== GSVIVT00034021001_3, 40S ribosomal protein SA in Zea mays [A0A3L6DAR1] ==

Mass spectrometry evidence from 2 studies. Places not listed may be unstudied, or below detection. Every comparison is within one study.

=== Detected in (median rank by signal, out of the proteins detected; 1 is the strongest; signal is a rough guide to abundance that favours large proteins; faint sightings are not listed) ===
* root — #1100 of 5200 (1 study)
* embryo — #620 of 1700 (1 study)
* callus — #710 of 1400 (1 study)